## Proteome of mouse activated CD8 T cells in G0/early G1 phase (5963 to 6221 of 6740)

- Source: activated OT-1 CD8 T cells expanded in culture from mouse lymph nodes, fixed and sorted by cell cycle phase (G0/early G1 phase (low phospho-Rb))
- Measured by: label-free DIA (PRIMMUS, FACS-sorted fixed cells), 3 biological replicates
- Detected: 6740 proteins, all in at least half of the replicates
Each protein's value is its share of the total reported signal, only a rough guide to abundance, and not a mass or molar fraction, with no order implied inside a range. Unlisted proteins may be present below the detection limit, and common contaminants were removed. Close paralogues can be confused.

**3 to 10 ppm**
symbol	description
Aasdh	Beta-alanine-activating enzyme
Abcb11	Bile salt export pump
Abcg2	Broad substrate specificity ATP-binding cassette transporter ABCG2
Acad10	Acyl-CoA dehydrogenase family member 10
Adam9	Disintegrin and metalloproteinase domain-containing protein 9
Adcy7	Adenylate cyclase type 7
Aff4	AF4/FMR2 family member 4
Afmid	Kynurenine formamidase
Aldh1l2	Mitochondrial 10-formyltetrahydrofolate dehydrogenase
Anapc16	Anaphase-promoting complex subunit 16
Ankrd10	Ankyrin repeat domain-containing protein 10
Ankrd13d	Ankyrin repeat domain-containing protein 13D
Ap5z1	AP-5 complex subunit zeta-1
Apc	Adenomatous polyposis coli protein
Arhgap11a	Rho GTPase-activating protein 11A
Arhgap35	Rho GTPase-activating protein 35
Arid3b	AT-rich interactive domain-containing protein 3B
Arl15	ADP-ribosylation factor-like protein 15
Arl4c	ADP-ribosylation factor-like protein 4C
Asb3	Ankyrin repeat and SOCS box protein 3
Atg16l2	Protein Atg16l2
Atp1a3	Sodium/potassium-transporting ATPase subunit alpha-3
Atxn1l	Ataxin-1-like
B4gat1	Beta-1,4-glucuronyltransferase 1
Bad	Bcl2-associated agonist of cell death
Bard1	BRCA1-associated RING domain protein 1
Bet1	BET1 homolog
Bloc1s6	Biogenesis of lysosome-related organelles complex 1 subunit 6
Bltp2	Bridge-like lipid transfer protein family member 2
Bnip3l	BCL2/adenovirus E1B 19 kDa protein-interacting protein 3-like
Brca1	Breast cancer type 1 susceptibility protein homolog
Brip1	Fanconi anemia group J protein homolog
C2cd2	C2 domain-containing protein 2
Camkk2	Calcium/calmodulin-dependent protein kinase kinase 2
Caskin2	Caskin-2
Casp8ap2	CASP8-associated protein 2
Casp9	Caspase-9
Cbx2	Chromobox protein homolog 2
Ccdc90b	Coiled-coil domain-containing protein 90B, mitochondrial
Cd69	Early activation antigen CD69
Cdc42bpg	Serine/threonine-protein kinase MRCK gamma
Cdc7	Cell division cycle 7-related protein kinase
Cdca5	Sororin
Cenpn	Centromere protein N
Cenps	Centromere protein S
Cep120	Centrosomal protein of 120 kDa
Cep20	Centrosomal protein 20
Cep83	Centrosomal protein of 83 kDa
Cfap418	Cilia- and flagella-associated protein 418
Chek2	Serine/threonine-protein kinase Chk2
Cisd3	CDGSH iron-sulfur domain-containing protein 3, mitochondrial
Cluap1	Clusterin-associated protein 1
Cmip	C-Maf-inducing protein
Cntln	Centlein
Coq7	NADPH-dependent 3-demethoxyubiquinone 3-hydroxylase, mitochondrial
Cox18	Cytochrome c oxidase assembly protein COX18, mitochondrial
Crtc1	CREB-regulated transcription coactivator 1
Cul7	Cullin-7
Daam1	Disheveled-associated activator of morphogenesis 1
Dctn6	Dynactin subunit 6
Dcun1d4	DCN1-like protein 4
Ddah2	Putative hydrolase DDAH2
Ddx59	Probable ATP-dependent RNA helicase DDX59
Dgkh	Diacylglycerol kinase eta
Dhdds	Dehydrodolichyl diphosphate synthase complex subunit Dhdds
Dmxl1	DmX-like protein 1
Dtd2	D-aminoacyl-tRNA deacylase 2
Dtnbp1	Dysbindin
Ears2	Nondiscriminating glutamyl-tRNA synthetase EARS2, mitochondrial
Eogt	EGF domain-specific O-linked N-acetylglucosamine transferase
Eola1	Protein EOLA1
Faap100	Fanconi anemia core complex-associated protein 100
Fam118a	Protein FAM118A
Fam168a	Protein FAM168A
Fam185a	Protein FAM185A
Fam20b	Glycosaminoglycan xylosylkinase
Fam83d	Protein FAM83D
Fars2	Phenylalanine--tRNA ligase, mitochondrial
Fbxo30	F-box only protein 30
Fbxw8	F-box/WD repeat-containing protein 8
Fdx2	Ferredoxin-2, mitochondrial
Fgd2	FYVE, RhoGEF and PH domain-containing protein 2
Fhip1b	FHF complex subunit HOOK-interacting protein 1B
Fitm2	Acyl-coenzyme A diphosphatase FITM2
Fut11	GDP-fucose protein O-fucosyltransferase 4
Fv1	Friend virus susceptibility protein 1
Fyco1	FYVE and coiled-coil domain-containing protein 1
Gdap2	Ganglioside-induced differentiation-associated protein 2
Ggta1	N-acetyllactosaminide alpha-1,3-galactosyltransferase
Gnb4	Guanine nucleotide-binding protein subunit beta-4
Gpbp1l1	Vasculin-like protein 1
Gpcpd1	Glycerophosphocholine phosphodiesterase GPCPD1
Gpr107	Protein GPR107
Grhl2	Grainyhead-like protein 2 homolog
Gtpbp3	5-taurinomethyluridine-[tRNA] synthase subunit GTPB3, mitochondrial
Helq	Helicase POLQ-like
Hemk2	Methyltransferase HEMK2
Herpud1	Homocysteine-responsive endoplasmic reticulum-resident ubiquitin-like domain member 1 protein
Hook2	Protein Hook homolog 2
Ift22	Intraflagellar transport protein 22 homolog
Il1rap	Interleukin-1 receptor accessory protein
Il1rl1	Interleukin-1 receptor-like 1
Il3ra	Interleukin-3 receptor subunit alpha
Ing1	Inhibitor of growth protein 1
Ing2	Inhibitor of growth protein 2
Inip	SOSS complex subunit C
Inpp5f	Phosphatidylinositide phosphatase SAC2
Jmy	Junction-mediating and -regulatory protein
Kansl2	KAT8 regulatory NSL complex subunit 2
Kctd9	BTB/POZ domain-containing protein KCTD9
Kdm8	Bifunctional peptidase and arginyl-hydroxylase JMJD5
Kif14	Kinesin-like protein KIF14
Kif20a	Kinesin-like protein KIF20A
Klhdc2	Kelch domain-containing protein 2
Krtcap2	Dolichyl-diphosphooligosaccharide--protein glycosyltransferase subunit KCP2
Lpcat1	Lysophosphatidylcholine acyltransferase 1
Lrr1	Leucine-rich repeat protein 1
Lrsam1	E3 ubiquitin-protein ligase LRSAM1
Macrod1	ADP-ribose glycohydrolase MACROD1
Map2k5	Dual specificity mitogen-activated protein kinase kinase 5
Map3k1	Mitogen-activated protein kinase kinase kinase 1
Map7	Ensconsin
Mapkap1	Target of rapamycin complex 2 subunit MAPKAP1
Marcks	Myristoylated alanine-rich C-kinase substrate
Mcph1	Microcephalin
Melk	Maternal embryonic leucine zipper kinase
Mettl15	12S rRNA N(4)-cytidine methyltransferase METTL15
Micall1	MICAL-like protein 1
Mier3	Mesoderm induction early response protein 3
Mindy2	Ubiquitin carboxyl-terminal hydrolase MINDY-2
Mknk1	MAP kinase-interacting serine/threonine-protein kinase 1
Mllt3	Protein AF-9
Mocos	Molybdenum cofactor sulfurase
Mrm1	rRNA methyltransferase 1, mitochondrial
Mterf4	Transcription termination factor 4, mitochondrial
Mtfr1l	Mitochondrial fission regulator 1-like
Mtfr2	Mitochondrial fission regulator 2
Myo5b	Unconventional myosin-Vb
Myo6	Unconventional myosin-VI
N4bp2l2	NEDD4-binding protein 2-like 2
Naa38	N-alpha-acetyltransferase 38, NatC auxiliary subunit
Naga	Alpha-N-acetylgalactosaminidase
Nars2	Asparaginyl-tRNA synthetase
Nat9	Alpha/beta-tubulin-N-acetyltransferase 9
Ndufaf6	NADH dehydrogenase (ubiquinone) complex I, assembly factor 6
Nek1	Serine/threonine-protein kinase Nek1
Nr2c2ap	Nuclear receptor 2C2-associated protein
Nrbf2	Nuclear receptor-binding factor 2
Nrros	Transforming growth factor beta activator LRRC33
Nsun6	tRNA (cytosine(72)-C(5))-methyltransferase NSUN6
Ogg1	N-glycosylase/DNA lyase
Oip5	Protein Mis18-beta
P10404	MLV-related proviral Env polyprotein
Pacsin1	Protein kinase C and casein kinase substrate in neurons protein 1
Pan2	PAN2-PAN3 deadenylation complex catalytic subunit Pan2
Patj	InaD-like protein
Paxx	Protein PAXX
Pbxip1	Pre-B-cell leukemia transcription factor-interacting protein 1
Pdss1	All trans-polyprenyl-diphosphate synthase PDSS1
Pecr	Peroxisomal trans-2-enoyl-CoA reductase
Per1	Period circadian protein homolog 1
Pet100	Protein PET100 homolog, mitochondrial
Pfn2	Profilin-2
Pip5k1c	Phosphatidylinositol 4-phosphate 5-kinase type-1 gamma
Pklr	Pyruvate kinase PKLR
Plekhh1	Pleckstrin homology domain-containing family H member 1
Plxnb2	Plexin-B2
Polr3g	DNA-directed RNA polymerase III subunit RPC7
Ppfibp1	Liprin-beta-1
Prnp	Major prion protein
Prorp	Mitochondrial ribonuclease P catalytic subunit
Prr11	Proline-rich protein 11
Psap	Prosaposin
Psen2	Presenilin-2
Ptp4a3	Protein tyrosine phosphatase type IVA 3
Pygl	Glycogen phosphorylase, liver form
Q8R092	Protein C1orf43 homolog
Q8WUR0	Protein C19orf12 homolog
Rab27b	Ras-related protein Rab-27B
Rab3ip	Rab-3A-interacting protein
Rad51c	DNA repair protein RAD51 homolog 3
Recql4	ATP-dependent DNA helicase Q4
Reep1	Receptor expression-enhancing protein 1
Rest	RE1-silencing transcription factor
Retreg1	Reticulophagy regulator 1
Rnf138	E3 ubiquitin-protein ligase RNF138
Rnf149	E3 ubiquitin-protein ligase RNF149
RO60	RNA-binding protein Ro60
Rrn3	RNA polymerase I-specific transcription initiation factor RRN3
Rsrp1	Arginine/serine-rich protein 1
Rtn4ip1	NAD(P)H oxidoreductase RTN4IP1, mitochondrial
Rusf1	RUS family member 1
Scrn3	Secernin-3
Serinc1	Serine incorporator 1
Setd1b	Histone-lysine N-methyltransferase SETD1B
Sh3bp4	SH3 domain-binding protein 4
Shprh	E3 ubiquitin-protein ligase SHPRH
Sinhcaf	SIN3-HDAC complex-associated factor
Skap2	Src kinase-associated phosphoprotein 2
Slc1a4	Neutral amino acid transporter A
Slc25a32	Solute carrier family 25 member 32
Slc25a51	Mitochondrial nicotinamide adenine dinucleotide transporter SLC25A51
Slc4a7	Sodium bicarbonate cotransporter 3
Slc9a1	Sodium/hydrogen exchanger 1
Slco4a1	Solute carrier organic anion transporter family member 4A1
Smad3	Mothers against decapentaplegic homolog 3
Smc1b	Structural maintenance of chromosomes protein 1B
Smim12	Small integral membrane protein 12
Smim8	Small integral membrane protein 8
Smpdl3b	Acid sphingomyelinase-like phosphodiesterase 3b
Snapc4	snRNA-activating protein complex subunit 4
Snrnp35	U11/U12 small nuclear ribonucleoprotein 35 kDa protein
Sp4	Transcription factor Sp4
Spns1	Protein spinster homolog 1
Sqor	Sulfide:quinone oxidoreductase, mitochondrial
Srxn1	Sulfiredoxin-1
Stag3	Cohesin subunit SA-3
Stk11ip	Serine/threonine-protein kinase 11-interacting protein
Sumf1	Formylglycine-generating enzyme
Synj2	Synaptojanin-2
Taf4b	Transcription initiation factor TFIID subunit 4B
Tbc1d25	TBC1 domain family member 25
Tbc1d31	TBC1 domain family member 31
Tbc1d7	TBC1 domain family member 7
Tmc6	Transmembrane channel-like protein 6
Tmed1	Transmembrane emp24 domain-containing protein 1
Tmem120a	Transmembrane protein 120A
Tmem163	Transmembrane protein 163
Tmem237	Transmembrane protein 237
Tmem41a	Transmembrane protein 41A
Top3a	DNA topoisomerase 3-alpha
Topors	E3 ubiquitin-protein ligase Topors
Tpgs1	Tubulin polyglutamylase complex subunit 1
Traf7	E3 ubiquitin-protein ligase TRAF7
Traip	E3 ubiquitin-protein ligase TRAIP
Trps1	Zinc finger transcription factor Trps1
Ttc3	E3 ubiquitin-protein ligase TTC3
Tti1	TELO2-interacting protein 1 homolog
Txk	Tyrosine-protein kinase TXK
Tyw5	tRNA wybutosine-synthesizing protein 5
Unc93b1	Protein unc-93 homolog B1
Uqcc5	Ubiquinol-cytochrome c reductase complex assembly factor 5
Urgcp	Up-regulator of cell proliferation
Usp30	Ubiquitin carboxyl-terminal hydrolase 30
Wls	Protein wntless homolog
Ydjc	Carbohydrate deacetylase
Yes1	Tyrosine-protein kinase Yes
Zbtb14	Zinc finger and BTB domain-containing protein 14
Zdhhc21	Palmitoyltransferase ZDHHC21
Zeb1	Zinc finger E-box-binding homeobox 1
Zfand1	AN1-type zinc finger protein 1
Zfp646	Zinc finger protein 646
Znf263	Zinc finger protein 263
Znf319	Zinc finger protein 319
Znf451	E3 SUMO-protein ligase ZNF451
Znf48	Zinc finger protein 48
Znf574	Zinc finger protein 574
Znf706	Zinc finger protein 706
Zrsr2	U2 small nuclear ribonucleoprotein auxiliary factor 35 kDa subunit-related protein 2